## Rattus norvegicus Snrnp200 U5 small nuclear ribonucleoprotein 200 kDa helicase

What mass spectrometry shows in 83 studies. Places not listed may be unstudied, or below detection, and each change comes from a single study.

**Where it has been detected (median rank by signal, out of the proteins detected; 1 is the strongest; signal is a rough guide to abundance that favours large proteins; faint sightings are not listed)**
- R28 cells: rank 62 of 4200 (1 study)
- neurointermediate lobe of pituitary: rank 120 of 7400 (2 studies, 120 to 130)
- heart primordium: rank 130 of 7200 (1 study)
- thymus: rank 130 of 3800 (1 study)
- primitive heart tube: rank 210 of 7100 (1 study)
- INS-1 832/13 cells: rank 170 of 3200 (1 study)
- cardiomyocyte-neuron co-culture: rank 210 of 2500 (1 study)
- INS-1 cells: rank 300 of 5000 (1 study)
- oligodendrocyte precursor cells: rank 260 of 3400 (1 study)
- astrocytes: rank 280 of 3700 (1 study)
- RCS cells: rank 280 of 3400 (1 study)
- frontal cortex: rank 450 of 6700 (1 study)
- ovary: rank 300 of 2400 (1 study)
- biotube graft: rank 260 of 1600 (1 study)
- lateral septum: rank 420 of 3800 (1 study)
- INS-1E cells: rank 630 of 6300 (2 studies, 120 to 1100)
- bone marrow mesenchymal stromal cells: rank 800 of 7300 (1 study)
- C6 cells: rank 350 of 1300 (1 study)
- colon: rank 420 of 1800 (1 study)
- prostate: rank 720 of 3900 (1 study)
- right atrium: rank 1000 of 5700 (1 study)
- left atrium: rank 1000 of 5600 (1 study)
- heart ventricle: rank 650 of 2100 (1 study)
- NR8383 macrophages: rank 510 of 1300 (1 study)
- PC12 cells: rank 940 of 3600 (3 studies, 840 to 1700)
- cardiomyocytes: rank 860 of 3000 (3 studies, 500 to 1200)
- testis: rank 870 of 3000 (4 studies, 780 to 1200)
- nucleus accumbens: rank 1200 of 5900 (2 studies, 780 to 1700)
- cortical neurons: rank 920 of 3300 (2 studies, 710 to 1100)
- NR8383 cells: rank 980 of 3700 (2 studies, 550 to 1400)
- cerebellum molecular layer: rank 1200 of 5100 (1 study)
- spinal cord: rank 1300 of 6200 (3 studies, 1100 to 1500)
- lung: rank 1200 of 5100 (3 studies, 1100 to 1800)
- spleen: rank 890 of 2600 (1 study)
- atrial cardiomyocytes: rank 1200 of 4400 (1 study)
- submandibular gland: rank 1200 of 4700 (1 study)
- right ventricle: rank 1300 of 5300 (1 study)
- heart left ventricle: rank 1100 of 3400 (3 studies, 850 to 2500)
- left ventricle: rank 1400 of 5400 (1 study)
- kidney: rank 1400 of 5100 (5 studies, 1300 to 2400)
- trigeminal ganglion: rank 1400 of 4800 (1 study)
- spermatids: rank 1400 of 4200 (1 study)
- medial amygdala: rank 1500 of 4500 (1 study)
- cultured neuronal cells: rank 1800 of 6300 (1 study)
- spermatocytes: rank 1500 of 4300 (1 study)
- cerebellar white matter: rank 1600 of 4900 (1 study)
- Sertoli cells: rank 1600 of 4400 (1 study)
- liver: rank 1500 of 3300 (12 studies, middle half 1100 to 1600)
- glomerulus: rank 2100 of 6200 (1 study)
- medial prefrontal cortex: rank 1800 of 4500 (1 study)
- skeletal muscle: rank 1600 of 3400 (1 study)
- hippocampus: rank 1900 of 4800 (7 studies, 570 to 3300)
- brain: rank 1600 of 3300 (5 studies, 1200 to 2900)
- heart: rank 2100 of 5500 (4 studies, 510 to 2500)
- kidney tubules: rank 2300 of 5900 (1 study)
- cerebral cortex: rank 2100 of 3900 (1 study)
- neocortex: rank 2100 of 3300 (1 study)

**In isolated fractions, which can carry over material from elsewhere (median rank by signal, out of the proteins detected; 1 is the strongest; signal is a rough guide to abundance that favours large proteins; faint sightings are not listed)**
- INS-1E cells, nucleus: rank 310 of 9300 (1 study)
- L6 myoblasts, membranes: rank 300 of 6200 (1 study)
- cultured neurons, membranes: rank 200 of 2300 (1 study)
- liver, microsomes: rank 310 of 5400 (1 study)
- PC12 cells, culture medium: rank 190 of 1900 (1 study)
- NCI-H358 cells in decellularized lung scaffold, extracellular matrix extract (Homo sapiens with Rattus norvegicus): rank 260 of 3000 (1 study)
- spermatids, manchette: rank 360 of 1700 (1 study)
- cardiomyocytes, membranes and myofilaments: rank 390 of 1500 (1 study)
- INS-1E cells, membranes: rank 1200 of 9300 (1 study)
- cultured neuronal cells, culture medium: rank 840 of 2900 (1 study)
- INS-1E cells, cytoplasm: rank 1400 of 6800 (1 study)
- frontal cortex, synaptosomes: rank 1600 of 6700 (1 study)

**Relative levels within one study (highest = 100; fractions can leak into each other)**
- testis 100, spleen 63, lung 49, kidney 31, down to heart 19
- fractions of INS-1E cells: nucleus 100, whole 13, membranes 12, cytoplasm 11

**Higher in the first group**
- rat PC12 cells (total cell lysate) | ATG5 knockout vs wild type | 1.6-fold (n=3)

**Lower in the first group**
- membrane-enriched fraction of rat L6 myoblast cell line differentiated into myotubes | 3 days of differentiation vs undifferentiated myoblasts | 1.3-fold (n=3)
- membrane-enriched fraction of rat L6 myoblast cell line differentiated into myotubes | 7-day myotubes vs undifferentiated myoblasts | 1.4-fold (n=3)

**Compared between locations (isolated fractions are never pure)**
- Rattus norvegicus | cardiac fibroblasts vs cardiomyocytes | 3.7-fold lower (n=3)
- femoral bone tissue of rats | defect callus with scaffold vs contralateral bone, diabetic rats, 21 days | 1.6-fold lower (n=4)
- Rattus norvegicus INS-1E cells | cytoplasm vs total lysate | 1.5-fold lower (n=3)
- Rattus norvegicus INS-1E cells | nucleus vs total lysate | 6.8-fold higher (n=3)
- Rattus norvegicus | skeletal muscle vs liver, both fresh frozen | 2.9-fold higher (n=4)
- Rattus norvegicus | testis vs liver, both fresh frozen | 3.2-fold higher (n=4)
- Rattus norvegicus | testis vs kidney | 2.2-fold higher (n=4)
- Rattus norvegicus | testis vs liver | 2.4-fold higher (n=3)